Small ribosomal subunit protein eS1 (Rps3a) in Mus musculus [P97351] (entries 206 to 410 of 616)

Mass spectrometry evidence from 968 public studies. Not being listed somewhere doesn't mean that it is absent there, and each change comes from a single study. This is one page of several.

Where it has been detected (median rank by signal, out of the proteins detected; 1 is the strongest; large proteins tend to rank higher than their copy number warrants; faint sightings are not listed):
- gonadal adipose tissue [rank 310 of 6400 (1 study)]
- bone marrow-derived macrophages (Mus musculus with Mycobacterium avium) [rank 180 of 2100 (1 study)]
- calvaria [rank 270 of 4600 (1 study)]
- forearm bone [rank 320 of 6400 (1 study)]
- kidney tubules [rank 310 of 6100 (2 studies, 240 to 390)]
- cortical GFP-negative cells [rank 250 of 3900 (2 studies, 240 to 270)]
- intestinal juice [rank 77 of 360 (1 study)]
- adipose tissue [rank 330 of 6500 (1 study)]
- skin [rank 210 of 2600 (4 studies, 86 to 240)]
- testis [rank 280 of 4800 (10 studies, middle half 180 to 460)]
- colon secretory progenitor cells [rank 140 of 1100 (1 study)]
- kidney abscess (Mus musculus with Staphylococcus aureus) [rank 190 of 2100 (1 study)]
- liver [rank 280 of 4300 (97 studies, middle half 220 to 380)]
- colon tuft cells [rank 120 of 830 (1 study)]
- Renca cells [rank 130 of 920 (1 study)]
- glomerular endothelial cells [rank 270 of 4000 (1 study)]
- pre-B cells [rank 240 of 3000 (2 studies, 73 to 400)]
- splenic CD4+ T cells [rank 180 of 1700 (1 study)]
- mesangial cells [rank 260 of 3500 (1 study)]
- tendon [rank 200 of 1900 (2 studies, 78 to 310)]
- splenic red pulp macrophages [rank 360 of 6400 (1 study)]
- MC3T3 cells [rank 99 of 480 (1 study)]
- liver endothelial cells [rank 290 of 4100 (1 study)]
- prefrontal cortex [rank 340 of 5600 (4 studies, 170 to 660)]
- colon enterocytes [rank 180 of 1500 (1 study)]
- TtT/GF cells [rank 210 of 2000 (1 study)]
- muscle-tendon junction [rank 280 of 3400 (1 study)]
- pulmonary artery smooth muscle cells [rank 220 of 2200 (1 study)]
- alveolar macrophages [rank 300 of 4000 (1 study)]
- cornea [rank 150 of 1000 (2 studies, 44 to 260)]
- monocytic MDSCs [rank 210 of 1900 (1 study)]
- microglia [rank 380 of 5600 (10 studies, middle half 180 to 560)]
- type II pneumocytes [rank 210 of 1600 (1 study)]
- diaphragm [rank 400 of 6100 (1 study)]
- sublingual gland [rank 320 of 3900 (1 study)]
- hippocampal CA pyramidal cell layer [rank 320 of 3800 (1 study)]
- visceral adipose tissue [rank 420 of 6300 (2 studies)]
- skeletal muscle [rank 300 of 3200 (17 studies, middle half 260 to 430)]
- oocytes [rank 240 of 2000 (7 studies, 53 to 470)]
- morula [rank 270 of 2400 (4 studies, 220 to 1800)]
- flexor digitorum brevis muscle [rank 220 of 1700 (1 study)]
- lung [rank 400 of 5000 (22 studies, middle half 280 to 600)]
- bone marrow stromal cells [rank 160 of 800 (1 study)]
- Purkinje cells [rank 290 of 2600 (1 study)]
- Hoxb8-derived neutrophils [rank 350 of 3900 (1 study)]
- cerebral microvessels [rank 270 of 2300 (1 study)]
- brain endothelial cells [rank 360 of 3700 (6 studies, 180 to 510)]
- kidney (Mus musculus with Mouse kidney parvovirus) [rank 270 of 2100 (1 study)]
- heart left ventricle [rank 320 of 2900 (7 studies, 120 to 550)]
- extensor digitorum longus muscle [rank 350 of 3400 (2 studies, 250 to 440)]
- hematopoietic stem cells [rank 240 of 1500 (3 studies, 65 to 360)]
- bone marrow neutrophils [rank 380 of 3700 (4 studies, 380 to 1000)]
- right ventricle [rank 430 of 4800 (4 studies, 140 to 1300)]
- embryonic heart ventricle [rank 140 of 500 (1 study)]
- frontal cortex [rank 470 of 5400 (2 studies, 140 to 790)]
- intestinal villus [rank 200 of 1000 (1 study)]
- kidney [rank 430 of 4600 (29 studies, middle half 240 to 590)]
- subcutaneous white adipose tissue [rank 500 of 6100 (3 studies, 350 to 520)]
- oocytes and preimplantation embryos [rank 330 of 2600 (1 study)]
- circle of Willis [rank 410 of 4000 (1 study)]
- cortico-hippocampal neurons [rank 400 of 3800 (1 study)]
- germinal vesicle oocytes [rank 400 of 3800 (2 studies, 390 to 410)]
- bone marrow myeloid cells [rank 110 of 300 (1 study)]
- brainstem [rank 460 of 5000 (2 studies, 340 to 590)]
- dentate gyrus granule cell layer [rank 400 of 3700 (1 study)]
- primary hepatocytes [rank 460 of 4900 (2 studies, 260 to 670)]
- PMJ2-R cells [rank 130 of 370 (1 study)]
- midbrain [rank 490 of 5100 (1 study)]
- hepatocellular carcinoma tumor [rank 230 of 1100 (1 study)]
- hepatocytes [rank 440 of 3900 (5 studies, 230 to 840)]
- glomeruli [rank 690 of 9700 (1 study)]
- left ventricle [rank 480 of 4700 (6 studies, 160 to 1200)]
- spleen T cells [rank 420 of 3300 (1 study)]
- sciatic nerve [rank 530 of 5500 (6 studies, 250 to 880)]
- lens fiber cells [rank 350 of 2300 (1 study)]
- cecal submucosal edema [rank 330 of 2100 (1 study)]
- cerebellum [rank 430 of 3400 (13 studies, middle half 370 to 620)]
- MII oocytes [rank 460 of 3800 (4 studies, 290 to 800)]
- femur [rank 460 of 3700 (2 studies, 300 to 620)]
- blood myeloid cells [rank 580 of 6000 (1 study)]
- lung neutrophils [rank 480 of 4000 (2 studies, 430 to 530)]
- nucleus pulposus [rank 500 of 4300 (1 study)]
- subcutaneous adipose tissue [rank 600 of 6200 (2 studies, 400 to 800)]
- olfactory bulb [rank 460 of 3600 (3 studies, 130 to 1100)]
- forebrain [rank 520 of 4700 (2 studies, 490 to 560)]
- myeloid-derived suppressor cells [rank 140 of 340 (1 study)]
- cortical cultures [rank 410 of 2700 (2 studies, 260 to 560)]
- soleus muscle [rank 520 of 4200 (7 studies, 280 to 920)]
- heart [rank 490 of 3400 (36 studies, middle half 380 to 660)]
- saliva [rank 430 of 2700 (1 study)]
- thalamus [rank 610 of 5200 (2 studies, 480 to 740)]
- epididymal white adipose tissue [rank 580 of 4600 (4 studies, 140 to 620)]
- spinal cord [rank 490 of 3300 (6 studies, 350 to 970)]
- retina [rank 470 of 3000 (16 studies, middle half 310 to 570)]
- motor cortex [rank 390 of 2100 (1 study)]
- muscle [rank 510 of 3500 (2 studies, 330 to 690)]
- cerebral cortex [rank 580 of 4400 (16 studies, middle half 420 to 720)]
- brown adipose tissue [rank 540 of 3800 (12 studies, middle half 440 to 690)]
- suprachiasmatic nucleus [rank 350 of 1500 (1 study)]
- late 1-cell embryo [rank 660 of 5200 (2 studies, 550 to 780)]
- cornea (Mus musculus with Homo sapiens) [rank 260 of 830 (1 study)]
- quadriceps muscle [rank 510 of 3100 (3 studies, 240 to 900)]
- striatum [rank 630 of 4700 (11 studies, middle half 490 to 730)]
- skeletal muscle fibers [rank 360 of 1500 (3 studies, 300 to 420)]
- synovial fluid [rank 410 of 2000 (1 study)]
- aorta [rank 560 of 3600 (5 studies, 370 to 1000)]
- periodontal ligament [rank 210 of 500 (1 study)]
- brain [rank 630 of 4400 (47 studies, middle half 450 to 930)]
- right atrium [rank 720 of 5500 (2 studies, 400 to 1000)]
- lacrimal gland [rank 370 of 1500 (1 study)]
- left atrium [rank 700 of 5300 (2 studies, 370 to 1000)]
- hippocampus [rank 620 of 4100 (46 studies, middle half 480 to 750)]
- gastrocnemius muscle [rank 540 of 3100 (6 studies, 500 to 900)]
- 8-cell embryo [rank 430 of 1900 (4 studies, 260 to 640)]
- metaphase II oocytes [rank 400 of 1600 (1 study)]
- sperm [rank 650 of 4200 (3 studies, 520 to 660)]
- trachea [rank 360 of 1300 (1 study)]
- bronchoalveolar lavage fluid [rank 440 of 1900 (2 studies, 250 to 630)]
- dorsal root ganglion macrophages [rank 440 of 1900 (1 study)]
- triceps brachii muscle [rank 450 of 2000 (1 study)]
- ventral tegmental area [rank 580 of 3200 (1 study)]
- aortic arch [rank 460 of 1900 (2 studies, 320 to 600)]
- cortical cultures (Mus musculus with Human alphaherpesvirus 1) [rank 680 of 4100 (1 study)]
- hippocampal slice culture [rank 450 of 1800 (1 study)]
- peripheral nerve [rank 580 of 2900 (1 study)]
- activated T cells [rank 510 of 2300 (1 study)]
- cecal contents (microbial community with Mus musculus) [rank 460 of 1800 (1 study)]
- 1-cell embryo [rank 490 of 2000 (2 studies, 460 to 530)]
- tibialis anterior muscle [rank 500 of 1900 (4 studies, 330 to 520)]
- aortic root [rank 570 of 2400 (1 study)]
- kidney cortex [rank 480 of 1700 (2 studies, 260 to 700)]
- cortex [rank 600 of 2500 (3 studies, 480 to 910)]
- mixed forebrain culture [rank 700 of 3300 (1 study)]
- late 2-cell embryo [rank 880 of 5200 (2 studies, 750 to 1000)]
- medial prefrontal cortex [rank 610 of 2400 (1 study)]
- astrocytes [rank 1000 of 6800 (2 studies, 490 to 1600)]
- intestinal smooth muscle [rank 400 of 960 (1 study)]
- dentate gyrus [rank 840 of 3800 (2 studies, 380 to 1300)]
- hypothalamus [rank 850 of 3900 (9 studies, middle half 760 to 980)]
- tear fluid [rank 500 of 1300 (2 studies, 450 to 550)]
- superior mesenteric artery [rank 690 of 2400 (1 study)]
- 4-cell embryo [rank 580 of 1700 (4 studies, 520 to 760)]
- heart infarct border zone [rank 760 of 2900 (1 study)]
- 2-cell embryo [rank 610 of 1800 (2 studies, 590 to 620)]
- urine [rank 640 of 2000 (1 study)]
- mini-oocytes [rank 1100 of 6000 (1 study)]
- small mesenteric artery [rank 480 of 1100 (1 study)]
- rectus femoris muscle [rank 770 of 2700 (1 study)]
- middle cerebral artery [rank 490 of 1100 (1 study)]
- cone photoreceptors [rank 510 of 1100 (1 study)]
- renal proximal tubule cells [rank 700 of 2000 (1 study)]
- cochlea [rank 580 of 1300 (1 study)]
- intestinal dendritic cells [rank 400 of 580 (1 study)]
- nucleus accumbens [rank 710 of 1700 (4 studies, 340 to 1800)]
- cerebrospinal fluid [rank 880 of 2500 (2 studies, 710 to 1000)]
- blood plasma [rank 790 of 1700 (2 studies, 690 to 890)]
- medial forebrain bundle [rank 740 of 1500 (1 study)]
- ventral mesencephalon [rank 750 of 1500 (1 study)]
- cardiomyocytes [rank 900 of 1800 (3 studies, 260 to 990)]
- caudate putamen [rank 820 of 1500 (1 study)]
- rod photoreceptors [rank 730 of 1100 (1 study)]
- full-grown oocytes [rank 1400 of 3200 (2 studies, 450 to 2300)]
- corpus callosum [rank 2100 of 5100 (2 studies, 1200 to 3000)]
- hippocampal graft (Homo sapiens with Mus musculus) [rank 4900 of 7600 (1 study)]

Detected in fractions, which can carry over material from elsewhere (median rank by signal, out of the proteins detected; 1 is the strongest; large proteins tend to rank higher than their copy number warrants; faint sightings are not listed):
- neocortex, 80S ribosomes [rank 3 of 2200 (1 study)]
- neocortex, polysomes [rank 4 of 2000 (1 study)]
- embryonic tissues, ribosomes [rank 3 of 570 (1 study)]
- embryonic stem cells, ribosome pellet [rank 4 of 730 (1 study)]
- embryonic stem cells, ribosome-associated proteins [rank 4 of 730 (1 study)]
- macrophages, ribosomes [rank 7 of 1400 (1 study)]
- testis, 80S ribosomes [rank 8 of 1400 (1 study)]
- retina photoreceptor segments, photoreceptor segments [rank 14 of 3000 (1 study)]
- J774 macrophages, light membranes [rank 25 of 3100 (1 study)]
- C2C12 cells, cytoplasm [rank 41 of 6900 (1 study)]
- bone marrow, cytoplasm [rank 44 of 7300 (1 study)]
- embryonic stem cells, mitotic chromosomes [rank 33 of 3100 (1 study)]
- MC3T3-E1 cells, matrix vesicles [rank 24 of 1600 (1 study)]
- RAW264.7 osteoclast-like cells, extracellular vesicles [rank 15 of 610 (1 study)]
- brain microvessels, microvascular fragments [rank 59 of 9100 (1 study)]
- hepatic stellate cells, cytosol [rank 35 of 3100 (1 study)]
- stem cells, chromatin [rank 47 of 4300 (1 study)]
- mesothelial cells, cytosol [rank 47 of 4200 (1 study)]
- bone marrow-derived dendritic cells, phagosomes [rank 35 of 2300 (1 study)]
- forebrain, ribosome-enriched fraction [rank 15 of 400 (1 study)]
- small intestinal epithelial cells, cytosol [rank 55 of 4900 (1 study)]
- embryonic stem cells, cytosol [rank 50 of 3300 (1 study)]
- retina outer nuclear layer, outer nuclear layer [rank 53 of 3200 (1 study)]
- kidney, ribosomes [rank 17 of 310 (1 study)]
- frontal cortex, synaptosomes [rank 53 of 3000 (1 study)]
- thymus, ribosomes [rank 15 of 230 (1 study)]
- brain, ribosomes [rank 19 of 340 (1 study)]
- induced regulatory T cells, cell surface [rank 50 of 2400 (1 study)]
- cancer-associated fibroblasts, culture medium [rank 63 of 3400 (1 study)]
- liver, ribosomes [rank 18 of 280 (1 study)]
- heart left ventricle, soluble fraction [rank 77 of 3800 (1 study)]
- cortical neurons, membranes [rank 57 of 1900 (1 study)]
- mesothelial cells, membranes [rank 100 of 6000 (1 study)]
- small intestinal epithelial cells, membranes [rank 110 of 6400 (1 study)]
- pluripotent stem cells, chromatin [rank 100 of 5600 (1 study)]
- C2C12 cells, nucleus [rank 110 of 5800 (1 study)]
- MH-S cells, extracellular vesicles [rank 100 of 4300 (1 study)]
- embryonic fibroblasts, chromatin gradient fraction 3 [rank 51 of 990 (1 study)]
- embryonic fibroblasts, chromatin gradient fraction 2 [rank 72 of 1900 (1 study)]
- brain, pericentric heterochromatin [rank 90 of 2800 (1 study)]
- liver, nuclear extract [rank 140 of 6500 (1 study)]